# Short- and medium-chain acyl-CoAs in wild-type mouse liver (129 background, chow)

Methanol extracts of wild-type mouse liver were reconstituted in ammonium acetate and analysed by reversed-phase LC-MS in positive mode. This targets acyl-coenzyme A species and 5-methyltetrahydrofolate. Acyl-CoAs are activated carbon units from fatty acid, amino acid and carbohydrate breakdown, and succinyl-CoA is the donor for lysine succinylation.

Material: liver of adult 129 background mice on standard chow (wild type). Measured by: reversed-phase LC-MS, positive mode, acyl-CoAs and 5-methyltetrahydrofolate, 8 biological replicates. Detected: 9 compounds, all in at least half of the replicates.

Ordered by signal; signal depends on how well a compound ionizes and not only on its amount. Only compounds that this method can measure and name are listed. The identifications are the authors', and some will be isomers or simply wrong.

• Propionyl-CoA
• Acetyl-CoA
• 3-Hydroxyisovaleryl-CoA
• Succinyl-CoA
• Isovaleryl-CoA
• Isobutyryl-CoA or Butyryl-CoA
• 5-Methyltetrahydrofolic acid
• Hexanoyl-CoA
• Malonyl-CoA

The panel covers a handful of short-chain CoA esters from fatty acid and branched-chain amino acid catabolism, along with acetyl-, malonyl- and succinyl-CoA. Ion counts are not corrected for differences in ionization between species.